# Arabidopsis thaliana GPX6 (Probable phospholipid hydroperoxide glutathione peroxidase 6, mitochondrial)

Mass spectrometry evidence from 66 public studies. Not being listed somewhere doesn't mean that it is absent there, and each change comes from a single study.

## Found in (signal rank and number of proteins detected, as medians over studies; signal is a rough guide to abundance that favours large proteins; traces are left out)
* seed; #160 of 1400 (3 studies, 120 to 240)
* dry seed; #260 of 2800 (1 study)
* cell suspension culture; #360 of 4800 (1 study)
* seedling (Arabidopsis thaliana with Actinacidiphila bryophytorum); #280 of 2400 (1 study)
* seedling (Arabidopsis thaliana with Actinacidiphila cocklensis); #290 of 2400 (1 study)
* root; #480 of 4800 (7 studies, 200 to 1800)
* cultured cells; #510 of 3500 (3 studies, 190 to 740)
* seedling; #600 of 3800 (19 studies, middle half 430 to 950)
* leaf; #520 of 2600 (13 studies, middle half 340 to 680)
* whole plant; #740 of 4600 (5 studies, 200 to 920)
* mature pollen; #1000 of 3700 (1 study)
* leaf epidermis (Arabidopsis thaliana with Fusarium graminearum); #1000 of 3600 (1 study)
* leaf epidermis; #1000 of 3700 (1 study)
* shoot; #1300 of 4400 (5 studies, 900 to 1400)
* rosette; #1300 of 3800 (3 studies, 1300 to 2200)

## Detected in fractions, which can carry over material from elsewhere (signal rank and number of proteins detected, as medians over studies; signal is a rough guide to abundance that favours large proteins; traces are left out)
* seed, monosomes; #190 of 6300 (1 study)
* germinating seed, heat-stable proteome; #130 of 490 (1 study)
* pollen, mitochondria; #180 of 880 (1 study)
* leaf apoplast, apoplastic fluid (Arabidopsis thaliana with Albugo laibachii); #310 of 2000 (1 study)
* leaf apoplast, apoplastic fluid (Arabidopsis thaliana with Albugo candida); #340 of 2000 (1 study)
* leaf apoplast, apoplastic fluid; #280 of 1400 (2 studies, 220 to 350)
* seedling, heat-stable proteome; #190 of 650 (1 study)
* cell suspension culture, soluble fraction; #660 of 6000 (1 study)
* seed, polysomes; #670 of 5300 (1 study)
* leaf, thylakoid membranes; #520 of 2000 (1 study)
* cultured cells, clathrin-coated vesicles; #770 of 3400 (1 study)
* hypocotyl, cytosol; #800 of 2900 (1 study)

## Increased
* rosette leaves of Arabidopsis thaliana Col-0 plants | combined high light and chilling stress (72 h) vs control conditions, in Col-0 | 1.8× (n=3)
* seeds of Arabidopsis thaliana accession Cvi-0 vs seeds of Arabidopsis thaliana accession Col-0 | Cvi-0 vs Col-0, imbibed seeds, monosomal fraction | 2.1× (n=3)
* seeds of Arabidopsis thaliana accession Cvi-0 vs seeds of Arabidopsis thaliana accession Col-0 | Cvi-0 vs Col-0, imbibed seeds, polysomal fraction | 2.8× (n=3)
* seedlings of Arabidopsis thaliana Col-0 | 150 mM NaCl for 2 days vs untreated, in Col-0 | 1.9× (n=3)
* whole Arabidopsis thaliana plants | var1-1 mutant vs wild type, under cold stress at 12 °C | 2.1× (n=3)
* Arabidopsis thaliana cell suspension cultures | light-grown vs dark-grown | 3.1× (n=4)
* Arabidopsis thaliana Col-0 plants | nitrogen starvation vs control with nitrogen | 1.9× (n=4)
* Arabidopsis thaliana plants | nitrogen starvation vs control with nitrogen, in atg5 knockout | 1.7× (n=4)
* Arabidopsis thaliana plants | nitrogen starvation vs control with nitrogen, in atg7 knockout | 1.9× (n=4)
* Arabidopsis thaliana plants | nitrogen starvation vs control with nitrogen, in atg8 nine-gene mutant | 1.7× (n=4)

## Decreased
* Arabidopsis thaliana suspension cell cultures | phosphate vs phosphate-starved | 2.2× (n=4)
* Arabidopsis thaliana suspension cell cultures | phosphite vs phosphate-starved | 1.8× (n=4)
* roots of Arabidopsis thaliana seedlings | G. diazotrophicus PAL5 volatiles (21 days) vs no volatiles | 3.2× (n=3)
* seeds of Arabidopsis thaliana Col-0 | 48 h vs 26 h after imbibition | 1.6× (n=3)
* shoots of Arabidopsis thaliana seedlings | 48 h phosphate resupply vs continued phosphate starvation | 2.4× (n=4)

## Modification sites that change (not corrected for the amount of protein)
* K193 ubiquitination (K-ε-GG) (O48646): 10-day-old Arabidopsis thaliana seedlings | dexamethasone (10 µM, 6 h, VND7 induction) vs mock, in VND7-VP16-GR line | 2.4× lower (n=4)